# Ubiquitin carboxyl-terminal hydrolase (USP10), Sus scrofa

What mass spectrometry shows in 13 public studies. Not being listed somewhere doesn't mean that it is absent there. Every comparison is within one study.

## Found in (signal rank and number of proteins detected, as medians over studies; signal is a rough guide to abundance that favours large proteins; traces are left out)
• anterior pituitary cells | #1600 of 6400 (1 study)
• pancreatic ductal organoids | #2200 of 8300 (1 study)
• stomach fundus | #1300 of 2400 (1 study)
• pituitary gland | #2300 of 6400 (1 study)
• liver | #2100 of 5600 (1 study)
• pancreas | #2400 of 6500 (2 studies, 2200 to 2600)
• distal colon | #1700 of 3200 (1 study)
• IPEC-J2 cells | #1400 of 2000 (1 study)
• endometrium | #2400 of 5100 (1 study)
• longissimus dorsi muscle | #2400 of 5100 (1 study)
• duodenum | #2200 of 3500 (1 study)
• lung | #3000 of 6100 (1 study)
• right atrium | #2900 of 5200 (1 study)
• left ventricle | #2900 of 5000 (1 study)
• proximal colon | #2400 of 3500 (1 study)
• right ventricle | #3000 of 5000 (1 study)
• left atrium | #3100 of 5200 (1 study)
• cerebral cortex | #3000 of 4600 (1 study)
• caudate nucleus | #3500 of 5100 (1 study)